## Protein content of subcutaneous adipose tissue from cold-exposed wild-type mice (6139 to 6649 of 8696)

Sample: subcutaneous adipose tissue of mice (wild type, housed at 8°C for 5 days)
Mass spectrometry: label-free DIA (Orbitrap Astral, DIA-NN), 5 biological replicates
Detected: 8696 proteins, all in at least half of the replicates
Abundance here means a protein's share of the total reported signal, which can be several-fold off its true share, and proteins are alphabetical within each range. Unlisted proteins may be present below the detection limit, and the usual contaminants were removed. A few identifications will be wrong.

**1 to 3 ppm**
Adnp (Activity-dependent neuroprotector homeobox protein)
Aldh1l2 (Mitochondrial 10-formyltetrahydrofolate dehydrogenase)
Apobec2 (C->U-editing enzyme APOBEC-2)
Atg2b (Autophagy-related protein 2 homolog B)
Atg9a (Autophagy-related protein 9A)
Atp6ap2 (Renin receptor)
Bloc1s1 (Biogenesis of lysosome-related organelles complex 1 subunit 1)
Bod1l (Biorientation of chromosomes in cell division protein 1-like 1)
Borcs6 (BLOC-1-related complex subunit 6)
Brd3 (Bromodomain-containing protein 3)
Calcrl (Calcitonin gene-related peptide type 1 receptor)
Casp12 (Caspase-12)
Ccdc186 (Coiled-coil domain-containing protein 186)
Ccnd3 (G1/S-specific cyclin-D3)
Cebpa (CCAAT/enhancer-binding protein alpha)
Cgrrf1 (Cell growth regulator with RING finger domain protein 1)
Chml (Rab proteins geranylgeranyltransferase component A 2)
Cilk1 (Serine/threonine-protein kinase ICK)
Cldn1 (Claudin-1)
Col5a2 (Collagen alpha-2(V) chain)
Cyp2c70 (Cytochrome P450 2C70)
Cyth3 (Cytohesin-3)
Def6 (Differentially expressed in FDCP 6)
Dennd3 (DENN domain-containing protein 3)
Dnajb14 (DnaJ homolog subfamily B member 14)
Dpf2 (Zinc finger protein ubi-d4)
Elp6 (Elongator complex protein 6)
Ep300 (Histone acetyltransferase p300)
Exosc2 (Exosome complex component RRP4)
Ext2 (Exostosin-2)
Fbxw11 (F-box/WD repeat-containing protein 11)
Ffar2 (Free fatty acid receptor 2)
Filip1l (Filamin A-interacting protein 1-like)
Gap43 (Neuromodulin)
Garnl3 (GTPase-activating Rap/Ran-GAP domain-like protein 3)
Gbp4 (Guanylate-binding protein 4)
Gp1bb (Platelet glycoprotein Ib beta chain)
Gstm7 (Glutathione S-transferase Mu 7)
Gypc (Glycophorin-C)
Hyal2 (Hyaluronidase-2)
Igfbp6 (Insulin-like growth factor-binding protein 6)
Il1rn (Interleukin-1 receptor antagonist protein)
Jph1 (Junctophilin-1)
Ly9 (T-lymphocyte surface antigen Ly-9)
Map4k2 (Mitogen-activated protein kinase kinase kinase kinase 2)
Mapk8 (Mitogen-activated protein kinase 8)
Matn2 (Matrilin-2)
Mau2 (MAU2 chromatid cohesion factor homolog)
Mcrip2 (MAPK regulated corepressor interacting protein 2)
Med23 (Mediator of RNA polymerase II transcription subunit 23)
Mettl1 (tRNA (guanine-N(7)-)-methyltransferase)
Msln (Mesothelin)
Mtrf1 (Peptide chain release factor 1, mitochondrial)
Mvb12a (Multivesicular body subunit 12A)
Nbn (Nibrin)
Nfatc3 (Nuclear factor of activated T-cells, cytoplasmic 3)
Nmnat1 (Nicotinamide/nicotinic acid mononucleotide adenylyltransferase 1)
Nrf1 (Nuclear respiratory factor 1)
Oasl1 (2'-5'-oligoadenylate synthase-like protein 1)
Orc4 (Origin recognition complex subunit 4)
Ovca2 (Esterase OVCA2)
Parg (Poly(ADP-ribose) glycohydrolase)
Pfdn1 (Prefoldin subunit 1)
Plekhm2 (Pleckstrin homology domain-containing family M member 2)
Pno1 (RNA-binding protein PNO1)
Pola1 (DNA polymerase alpha catalytic subunit)
Ppil3 (Peptidyl-prolyl cis-trans isomerase-like 3)
Ppip5k2 (Inositol hexakisphosphate and diphosphoinositol-pentakisphosphate kinase 2)
Ppp1r14b (Protein phosphatase 1 regulatory subunit 14B)
Pptc7 (Protein phosphatase PTC7 homolog)
Prmt7 (Protein arginine N-methyltransferase 7)
Prnd (Prion-like protein doppel)
Prpf39 (Pre-mRNA-processing factor 39)
Pstk (L-seryl-tRNA(Sec) kinase)
Ptpn21 (Tyrosine-protein phosphatase non-receptor type 21)
Ptprf (Receptor-type tyrosine-protein phosphatase F)
Pxk (PX domain-containing protein kinase-like protein)
Q8BN57 (Protein C3orf33 homolog)
Q8R092 (Protein C1orf43 homolog)
Rbm45 (RNA-binding protein 45)
Rfc2 (Replication factor C subunit 2)
Rpl39 (Large ribosomal subunit protein eL39)
Rpusd3 (Mitochondrial mRNA pseudouridine synthase Rpusd3)
Sgms1 (Phosphatidylcholine:ceramide cholinephosphotransferase 1)
Slc25a26 (Mitochondrial S-adenosylmethionine carrier protein)
Slc38a10 (Solute carrier family 38 member 10)
Traf7 (E3 ubiquitin-protein ligase TRAF7)
Trim24 (Transcription intermediary factor 1-alpha)
Tspan4 (Tetraspanin-4)
Ttc39c (Tetratricopeptide repeat protein 39C)
Tubgcp4 (Gamma-tubulin complex component 4)
Tulp3 (Tubby-related protein 3)
Ubqln1 (Ubiquilin-1)
Wdr55 (WD repeat-containing protein 55)
Wwp2 (NEDD4-like E3 ubiquitin-protein ligase WWP2)
Xpo6 (Exportin-6)

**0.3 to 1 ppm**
Abca2 (ATP-binding cassette sub-family A member 2)
Abca3 (Phospholipid-transporting ATPase ABCA3)
Abca8b (ABC-type organic anion transporter ABCA8B)
Abcg1 (ATP-binding cassette sub-family G member 1)
Abhd17a (Alpha/beta hydrolase domain-containing protein 17A)
Abl1 (Tyrosine-protein kinase ABL1)
Accs (1-aminocyclopropane-1-carboxylate synthase-like protein 1)
Adar (Double-stranded RNA-specific adenosine deaminase)
Adat2 (tRNA-specific adenosine deaminase 2)
Adgrl2 (Adhesion G protein-coupled receptor L2)
Agmat (Guanidino acid hydrolase, mitochondrial)
Agtr1a (Type-1 angiotensin II receptor A)
Alg12 (Dol-P-Man:Man(7)GlcNAc(2)-PP-Dol alpha-1,6-mannosyltransferase)
Alg13 (UDP-N-acetylglucosamine transferase subunit ALG13)
Alg3 (Dol-P-Man:Man(5)GlcNAc(2)-PP-Dol alpha-1,3-mannosyltransferase)
Ampd1 (AMP deaminase 1)
Ap5b1 (AP-5 complex subunit beta-1)
Ap5m1 (AP-5 complex subunit mu-1)
Apc (Adenomatous polyposis coli protein)
Apobr (Apolipoprotein B receptor)
Arfrp1 (ADP-ribosylation factor-related protein 1)
Arhgap32 (Rho GTPase-activating protein 32)
Ascc2 (Activating signal cointegrator 1 complex subunit 2)
Atg13 (Autophagy-related protein 13)
Atg14 (Beclin 1-associated autophagy-related key regulator)
Atp11b (Phospholipid-transporting ATPase IF)
Atp6v1f (V-type proton ATPase subunit F)
B4galt5 (Beta-1,4-galactosyltransferase 5)
Bbox1 (Gamma-butyrobetaine dioxygenase)
Bcas1 (Breast carcinoma-amplified sequence 1 homolog)
Bcl2l1 (Bcl-2-like protein 1)
Bcl2l2 (Bcl-2-like protein 2)
Bcl7b (B-cell CLL/lymphoma 7 protein family member B)
Bloc1s5 (Biogenesis of lysosome-related organelles complex 1 subunit 5)
Bmp3 (Bone morphogenetic protein 3)
Brf1 (Transcription factor IIIB 90 kDa subunit)
Bst1 (ADP-ribosyl cyclase/cyclic ADP-ribose hydrolase 2)
Bud31 (Protein BUD31 homolog)
C1galt1 (Glycoprotein-N-acetylgalactosamine 3-beta-galactosyltransferase 1)
C1galt1c1 (C1GALT1-specific chaperone 1)
Ca8 (Carbonic anhydrase-related protein)
Calhm2 (Calcium homeostasis modulator protein 2)
Casc3 (Protein CASC3)
Ccdc102a (Coiled-coil domain-containing protein 102A)
Ccdc125 (Coiled-coil domain-containing protein 125)
Ccdc88c (Protein Daple)
Ccnd1 (G1/S-specific cyclin-D1)
Ccnyl1 (Cyclin-Y-like protein 1)
Cd300ld3 (CMRF35-like molecule 3)
Cd84 (SLAM family member 5)
Cd99 (CD99 antigen)
Cdan1 (Codanin-1)
Cdk1 (Cyclin-dependent kinase 1)
Cdkn1b (Cyclin-dependent kinase inhibitor 1B)
Cdkn2aip (CDKN2A-interacting protein)
Cela1 (Chymotrypsin-like elastase family member 1)
Cenpa (Histone H3-like centromeric protein A)
Cers6 (Ceramide synthase 6)
Ces2a (Pyrethroid hydrolase Ces2a)
Chil3 (Chitinase-like protein 3)
Cilp (Cartilage intermediate layer protein 1)
Cldnd1 (Claudin domain-containing protein 1)
Clec11a (C-type lectin domain family 11 member A)
Clec14a (C-type lectin domain family 14 member A)
Clmp (CXADR-like membrane protein)
Clns1a (Methylosome subunit pICln)
Cnksr3 (Connector enhancer of kinase suppressor of ras 3)
Cnot4 (CCR4-NOT transcription complex subunit 4)
Cnot7 (CCR4-NOT transcription complex subunit 7)
Cnot8 (CCR4-NOT transcription complex subunit 8)
Coa6 (Cytochrome c oxidase assembly factor 6 homolog)
Cops7b (COP9 signalosome complex subunit 7b)
Cox10 (Protoheme IX farnesyltransferase, mitochondrial)
Crispld2 (Cysteine-rich secretory protein LCCL domain-containing 2)
Crym (Ketimine reductase mu-crystallin)
Csf2ra (Granulocyte-macrophage colony-stimulating factor receptor subunit alpha)
Cstf2t (Cleavage stimulation factor subunit 2 tau variant)
Ctdnep1 (CTD nuclear envelope phosphatase 1)
Ctsk (Cathepsin K)
Cul9 (Cullin-9)
Cyb5r4 (Cytochrome b5 reductase 4)
Cyld (Ubiquitin carboxyl-terminal hydrolase CYLD)
Cyp2s1 (Cytochrome P450 2S1)
Cyp3a11 (Cytochrome P450 3A11)
Cyp3a13 (Cytochrome P450 3A13)
Cystm1 (Cysteine-rich and transmembrane domain-containing protein 1)
Dbr1 (Lariat debranching enzyme)
Dcaf13 (DDB1- and CUL4-associated factor 13)
Dennd5b (DENN domain-containing protein 5B)
Derpc (Decreased expression in renal and prostate cancer protein)
Dffa (DNA fragmentation factor subunit alpha)
Dgka (Diacylglycerol kinase alpha)
Dhrs13 (Dehydrogenase/reductase SDR family member 13)
Dicer1 (Endoribonuclease Dicer)
Dimt1 (Dimethyladenosine transferase)
Dis3l (DIS3-like exonuclease 1)
Dlgap4 (Disks large-associated protein 4)
Dnaaf9 (Dynein axonemal assembly factor 9)
Dnajc30 (DnaJ homolog subfamily C member 30, mitochondrial)
Dnajc9 (DnaJ homolog subfamily C member 9)
Dpysl4 (Dihydropyrimidinase-related protein 4)
Dr1 (Protein Dr1)
Dram2 (DNA damage-regulated autophagy modulator protein 2)
Dvl2 (Segment polarity protein dishevelled homolog DVL-2)
Ear1 (Eosinophil cationic protein 1)
Eci3 (Enoyl-CoA delta isomerase 3, peroxisomal)
Edc3 (Enhancer of mRNA-decapping protein 3)
Eef1akmt1 (EEF1A lysine methyltransferase 1)
Efr3b (Protein EFR3 homolog B)
Emb (Embigin)
Emc9 (ER membrane protein complex subunit 9)
Enah (Protein enabled homolog)
Epm2a (Laforin)
Esr1 (Estrogen receptor)
Esrra (Steroid hormone receptor ERR1)
Evc (EvC complex member EVC)
F5 (Coagulation factor V)
Fads2 (Acyl-CoA 6-desaturase)
Fam107b (Protein FAM107B)
Fam120b (Constitutive coactivator of peroxisome proliferator-activated receptor gamma)
Fbln7 (Fibulin-7)
Fbxo11 (F-box only protein 11)
Fbxo38 (F-box only protein 38)
Fcgr3 (Low affinity immunoglobulin gamma Fc region receptor III)
Fgd2 (FYVE, RhoGEF and PH domain-containing protein 2)
Fgf2 (Fibroblast growth factor 2)
Fgfr1op2 (FGFR1 oncogene partner 2 homolog)
Fhl5 (Four and a half LIM domains protein 5)
Fkbpl (FK506-binding protein-like)
Fkrp (Ribitol 5-phosphate transferase FKRP)
Ftsj1 (tRNA (cytidine(32)/guanosine(34)-2'-O)-methyltransferase)
Fyb1 (FYN-binding protein 1)
Fyttd1 (UAP56-interacting factor)
Galnt16 (Polypeptide N-acetylgalactosaminyltransferase 16)
Gimap5 (GTPase IMAP family member 5)
Gipc2 (PDZ domain-containing protein GIPC2)
Gldc (Glycine dehydrogenase (decarboxylating), mitochondrial)
Gnl3 (Guanine nucleotide-binding protein-like 3)
Gpatch11 (G patch domain-containing protein 11)
Gpm6a (Neuronal membrane glycoprotein M6-a)
Grk5 (G protein-coupled receptor kinase 5)
Gtf2f2 (General transcription factor IIF subunit 2)
Gtpbp8 (GTP-binding protein 8)
Hace1 (E3 ubiquitin-protein ligase HACE1)
Hao1 (2-Hydroxyacid oxidase 1)
Hdac7 (Histone deacetylase 7)
Hemk1 (MTRF1L release factor glutamine methyltransferase)
Hipk2 (Homeodomain-interacting protein kinase 2)
Hivep2 (Transcription factor HIVEP2)
Hltf (Helicase-like transcription factor)
Hmg20a (High mobility group protein 20A)
Hsd17b13 (17-beta-hydroxysteroid dehydrogenase 13)
Hsd3b3 (3 beta-hydroxysteroid dehydrogenase/Delta 5-->4-isomerase type 3)
Hsd3b7 (3 beta-hydroxysteroid dehydrogenase type 7)
Hspb6 (Heat shock protein beta-6)
Ift122 (Intraflagellar transport protein 122 homolog)
Igf2bp2 (Insulin-like growth factor 2 mRNA-binding protein 2)
Iglc2 (Ig lambda-2 chain C region)
Immp1l (Mitochondrial inner membrane protease subunit 1)
Imp3 (U3 small nucleolar ribonucleoprotein protein IMP3)
Inpp5e (Phosphatidylinositol polyphosphate 5-phosphatase type IV)
Ints11 (Integrator complex subunit 11)
Ints15 (Integrator complex subunit 15)
Ints2 (Integrator complex subunit 2)
Isy1 (Pre-mRNA-splicing factor ISY1 homolog)
Itgad (Integrin alpha-D)
Jmjd6 (Bifunctional arginine demethylase and lysyl-hydroxylase JMJD6)
Jph2 (Junctophilin-2)
Kat2b (Histone acetyltransferase KAT2B)
Katnb1 (Katanin p80 WD40 repeat-containing subunit B1)
Kdm3b (Lysine-specific demethylase 3B)
Khnyn (Protein KHNYN)
Klhl11 (Kelch-like protein 11)
Lcat (Phosphatidylcholine-sterol acyltransferase)
Leng1 (Leukocyte receptor cluster member 1 homolog)
Leng8 (Leukocyte receptor cluster member 8 homolog)
Lig3 (DNA ligase 3)
Llgl2 (LLGL scribble cell polarity complex component 2)
Loxl2 (Lysyl oxidase homolog 2)
Lrrc41 (Leucine-rich repeat-containing protein 41)
Lrrc58 (Leucine-rich repeat-containing protein 58)
Lrrc75a (Leucine-rich repeat-containing protein 75A)
Lsm10 (U7 snRNA-associated Sm-like protein LSm10)
Lyar (Cell growth-regulating nucleolar protein)
Lyve1 (Lymphatic vessel endothelial hyaluronic acid receptor 1)
Mafg (Transcription factor MafG)
Man1a2 (Mannosyl-oligosaccharide 1,2-alpha-mannosidase IB)
Manea (Glycoprotein endo-alpha-1,2-mannosidase)
Map2k5 (Dual specificity mitogen-activated protein kinase kinase 5)
Map2k7 (Dual specificity mitogen-activated protein kinase kinase 7)
Map3k11 (Mitogen-activated protein kinase kinase kinase 11)
Map3k3 (Mitogen-activated protein kinase kinase kinase 3)
Mapk8ip3 (C-Jun-amino-terminal kinase-interacting protein 3)
Mapkap1 (Target of rapamycin complex 2 subunit MAPKAP1)
Masp1 (Mannan-binding lectin serine protease 1)
Med1 (Mediator of RNA polymerase II transcription subunit 1)
Megf8 (Multiple epidermal growth factor-like domains protein 8)
Metap1d (Methionine aminopeptidase 1D, mitochondrial)
Mettl21A (Protein N-lysine methyltransferase METTL21A)
Mfap1a/Mfap1b (Microfibrillar-associated protein 1A)
Mgat4b (Alpha-1,3-mannosyl-glycoprotein 4-beta-N-acetylglucosaminyltransferase B)
Mgp (Matrix Gla protein)
Mgrn1 (E3 ubiquitin-protein ligase MGRN1)
Mospd3 (Motile sperm domain-containing protein 3)
Mrpl32 (Large ribosomal subunit protein bL32m)
Mrpl34 (Large ribosomal subunit protein bL34m)
Mrps18a (Large ribosomal subunit protein mL66)
Mrto4 (mRNA turnover protein 4 homolog)
Msl1 (Male-specific lethal 1 homolog)
Mtcl2 (Microtubule cross-linking factor 2)
Mthfsd (Methenyltetrahydrofolate synthase domain-containing protein)
Mtrf1l (Peptide chain release factor 1-like, mitochondrial)
Mtrr (Methionine synthase reductase)
Mup3 (Major urinary protein 3)
Mycbp (c-Myc-binding protein)
Myo19 (Unconventional myosin-XIX)
Myo9a (Unconventional myosin-IXa)
Naa16 (N-alpha-acetyltransferase 16, NatA auxiliary subunit)
Naa40 (N-alpha-acetyltransferase 40)
Ncoa2 (Nuclear receptor coactivator 2)
Ncoa3 (Nuclear receptor coactivator 3)
Nfat5 (Nuclear factor of activated T-cells 5)
Nfatc2 (Nuclear factor of activated T-cells, cytoplasmic 2)
Nfkbia (NF-kappa-B inhibitor alpha)
Nhlrc3 (NHL repeat-containing protein 3)
Nkiras1 (NF-kappa-B inhibitor-interacting Ras-like protein 1)
Nmd3 (60S ribosomal export protein NMD3)
Noc2l (Nucleolar complex protein 2 homolog)
Nol11 (Nucleolar protein 11)
Nol3 (Nucleolar protein 3)
Nol8 (Nucleolar protein 8)
Nop2 (28S rRNA (cytosine-C(5))-methyltransferase)
Notch4 (Neurogenic locus notch homolog protein 4)
Nr1h3 (Oxysterols receptor LXR-alpha)
Nr2f6 (Nuclear receptor subfamily 2 group F member 6)
Numbl (Numb-like protein)
Nxn (Nucleoredoxin)
Ociad2 (OCIA domain-containing protein 2)
Olfm1 (Noelin)
Osbpl5 (Oxysterol-binding protein-related protein 5)
Oxtr (Oxytocin receptor)
P3h2 (Prolyl 3-hydroxylase 2)
P3h4 (Endoplasmic reticulum protein SC65)
Paat (ATPase PAAT)
Padi2 (Protein-arginine deiminase type-2)
Pank3 (Pantothenate kinase 3)
Pard3 (Partitioning defective 3 homolog)
Patl1 (Protein PAT1 homolog 1)
Pcdhga4 (Protocadherin gamma-A4)
Pde4a (3',5'-cyclic-AMP phosphodiesterase 4A)
Pes1 (Pescadillo homolog)
Pex19 (Peroxisomal biogenesis factor 19)
Phkg1 (Phosphorylase b kinase gamma catalytic chain, skeletal muscle/heart isoform)
Pi4k2b (Phosphatidylinositol 4-kinase type 2-beta)
Pigl (N-acetylglucosaminyl-phosphatidylinositol de-N-acetylase)
Pik3r6 (Phosphoinositide 3-kinase regulatory subunit 6)
Pla1a (Phospholipase A1 member A)
Plekhg3 (Pleckstrin homology domain-containing family G member 3)
Plekhg5 (Pleckstrin homology domain-containing family G member 5)
Plod2 (Procollagen-lysine,2-oxoglutarate 5-dioxygenase 2)
Plp1 (Myelin proteolipid protein)
Plscr4 (Phospholipid scramblase 4)
Pold3 (DNA polymerase delta subunit 3)
Polr1a (DNA-directed RNA polymerase I subunit RPA1)
Polr1b (DNA-directed RNA polymerase I subunit RPA2)
Polr1g (DNA-directed RNA polymerase I subunit RPA34)
Polr3c (DNA-directed RNA polymerase III subunit RPC3)
Polr3e (DNA-directed RNA polymerase III subunit RPC5)
Polr3f (DNA-directed RNA polymerase III subunit RPC6)
Polr3gl (DNA-directed RNA polymerase III subunit RPC7-like)
Polrmt (DNA-directed RNA polymerase, mitochondrial)
Ppp1r13b (Apoptosis-stimulating of p53 protein 1)
Prag1 (Inactive tyrosine-protein kinase PRAG1)
Prelid3b (PRELI domain containing protein 3B)
Prex1 (Phosphatidylinositol 3,4,5-trisphosphate-dependent Rac exchanger 1 protein)
Prmt9 (Protein arginine N-methyltransferase 9)
Prpf38a (Pre-mRNA-splicing factor 38A)
Prrg3 (Transmembrane gamma-carboxyglutamic acid protein 3)
Prune2 (Protein prune homolog 2)
Ptgds (Prostaglandin-H2 D-isomerase)
Ptger3 (Prostaglandin E2 receptor EP3 subtype)
Ptpn2 (Tyrosine-protein phosphatase non-receptor type 2)
Ptpn4 (Tyrosine-protein phosphatase non-receptor type 4)
Ptrh1 (Probable peptidyl-tRNA hydrolase)
Pusl1 (tRNA pseudouridine synthase-like 1)
Pwp2 (Periodic tryptophan protein 2 homolog)
Q8C5K5 (Uncharacterized protein CXorf38 homolog)
Q922M7 (Ashwin)
Rab27b (Ras-related protein Rab-27B)
Rab3ip (Rab-3A-interacting protein)
Rab4a (Ras-related protein Rab-4A)
Rab5if (GEL complex subunit OPTI)
Rab7b (Ras-related protein Rab-7b)
Rbbp6 (E3 ubiquitin-protein ligase RBBP6)
Rbm42 (RNA-binding protein 42)
Rcc1l (RCC1-like G exchanging factor-like protein)
Rdh10 (Retinol dehydrogenase 10)
Rem1 (GTP-binding protein REM 1)
Retreg2 (Reticulophagy regulator 2)
Rgl3 (Ral guanine nucleotide dissociation stimulator-like 3)
Ric1 (Guanine nucleotide exchange factor subunit RIC1)
Rnaseh2b (Ribonuclease H2 subunit B)
Rpa3 (Replication protein A 14 kDa subunit)
Rpl7l1 (Large ribosomal subunit protein uL30-like 1)
Rpusd4 (Pseudouridylate synthase RPUSD4, mitochondrial)
Rrad (GTP-binding protein RAD)
Rrp12 (RRP12-like protein)
Rrp9 (U3 small nucleolar RNA-interacting protein 2)
S100b (Protein S100-B)
Samd4b (Protein Smaug homolog 2)
Sap30l (Histone deacetylase complex subunit SAP30L)
Sdf4 (45 kDa calcium-binding protein)
Secisbp2 (Selenocysteine insertion sequence-binding protein 2)
Selenok (Selenoprotein K)
Selp (P-selectin)
Sema4b (Semaphorin-4B)
Serac1 (Protein SERAC1)
Serpinb8 (Serpin B8)
Setd1a (Histone-lysine N-methyltransferase SETD1A)
Sh3bp1 (SH3 domain-binding protein 1)
Sharpin (Sharpin)
Shroom4 (Protein Shroom4)
Sirt1 (NAD-dependent protein deacetylase sirtuin-1)
Ski (Ski oncogene)
Slc18b1 (MFS-type transporter SLC18B1)
Slc19a1 (Reduced folate transporter)
Slc24a3 (Sodium/potassium/calcium exchanger 3)
Slc25a31 (ADP/ATP translocase 4)
Slc25a40 (Mitochondrial glutathione transporter SLC25A40)
Slc26a11 (Sodium-independent sulfate anion transporter)
Slc2a3 (Solute carrier family 2, facilitated glucose transporter member 3)
Slc35e1 (Solute carrier family 35 member E1)
Slc44a3 (Choline transporter-like protein 3)
Slc52a2 (Solute carrier family 52, riboflavin transporter, member 2)
Smarcal1 (SWI/SNF-related matrix-associated actin-dependent regulator of chromatin subfamily A-like protein 1)
Smarcd1 (SWI/SNF-related matrix-associated actin-dependent regulator of chromatin subfamily D member 1)
Snupn (Snurportin-1)
Snx13 (Sorting nexin-13)
Spns2 (Sphingosine-1-phosphate transporter SPNS2)
Spout1 (28S rRNA (uridine-N(3))-methyltransferase)
Spp2 (Secreted phosphoprotein 24)
Srpk1 (SRSF protein kinase 1)
Srpx2 (Sushi repeat-containing protein SRPX2)
Srr (Serine racemase)
Stap1 (Signal-transducing adaptor protein 1)
Stard13 (StAR-related lipid transfer protein 13)
Stard3 (StAR-related lipid transfer protein 3)
Stk17b (Serine/threonine-protein kinase 17B)
Ston1 (Stonin-1)
Stradb (STE20-related kinase adapter protein beta)
Sult1d1 (Sulfotransferase 1 family member D1)
Svip (Small VCP/p97-interacting protein)
Syde1 (Rho GTPase-activating protein SYDE1)
Syt1 (Synaptotagmin-1)
Sytl4 (Synaptotagmin-like protein 4)
Taf5 (Transcription initiation factor TFIID subunit 5)
Taf6 (Transcription initiation factor TFIID subunit 6)
Taf9 (Transcription initiation factor TFIID subunit 9)
Tagln3 (Transgelin-3)
Tars3 (Threonine--tRNA ligase 2, cytoplasmic)
Tasor (Protein TASOR)
Tbc1d10a (TBC1 domain family member 10A)
Tbc1d24 (TBC1 domain family member 24)
Tbc1d32 (Protein broad-minded)
Tfb1m (Dimethyladenosine transferase 1, mitochondrial)
Timm8a1 (Mitochondrial import inner membrane translocase subunit Tim8 A)
Timp2 (Metalloproteinase inhibitor 2)
Tle5 (TLE family member 5)
Tm7sf2 (Delta(14)-sterol reductase TM7SF2)
Tma16 (Translation machinery-associated protein 16)
Tmcc1 (Transmembrane and coiled-coil domains protein 1)
Tmem131 (Transmembrane protein 131)
Tmem161b (Transmembrane protein 161B)
Tmem179b (Transmembrane protein 179B)
Tmem18 (Transmembrane protein 18)
Tmem222 (Transmembrane protein 222)
Tmem238 (Transmembrane protein 238)
Tmub1 (Transmembrane and ubiquitin-like domain-containing protein 1)
Tnip1 (TNFAIP3-interacting protein 1)
Tp53bp1 (TP53-binding protein 1)
Tpsb2 (Tryptase beta-2)
Traf6 (TNF receptor-associated factor 6)
Trim33 (E3 ubiquitin-protein ligase TRIM33)
Tspan13 (Tetraspanin-13)
Tspan31 (Tetraspanin-31)
Ttbk2 (Tau-tubulin kinase 2)
Ttc21b (Tetratricopeptide repeat protein 21B)
Tubgcp6 (Gamma-tubulin complex component 6)
Tusc2 (Tumor suppressor candidate 2)
Twsg1 (Twisted gastrulation protein homolog 1)
Ubap2 (Ubiquitin-associated protein 2)
Ube2q2 (Ubiquitin-conjugating enzyme E2 Q2)
Ube2w (Ubiquitin-conjugating enzyme E2 W)
Uck2 (Uridine-cytidine kinase 2)
Ulk1 (Serine/threonine-protein kinase ULK1)
Unc13d (Protein unc-13 homolog D)
Urah (5-hydroxyisourate hydrolase)
Usp30 (Ubiquitin carboxyl-terminal hydrolase 30)
Utp14a (U3 small nucleolar RNA-associated protein 14 homolog A)
Utp15 (U3 small nucleolar RNA-associated protein 15 homolog)
Utp20 (Small subunit processome component 20 homolog)
Uxt (Protein UXT)
Vhl (von Hippel-Lindau disease tumor suppressor)
Wdr74 (WD repeat-containing protein 74)
Wdr89 (WD repeat-containing protein 89)
Wtip (Wilms tumor protein 1-interacting protein)
Xpc (DNA repair protein complementing XP-C cells homolog)
Xrcc1 (DNA repair protein XRCC1)
Ypel5 (Protein yippee-like 5)
Zc3h14 (Zinc finger CCCH domain-containing protein 14)
Zdhhc20 (Palmitoyltransferase ZDHHC20)
Zfand2b (AN1-type zinc finger protein 2B)
Znf330 (Zinc finger protein 330)
Znf593 (Zinc finger protein 593)
Znrf2 (E3 ubiquitin-protein ligase ZNRF2)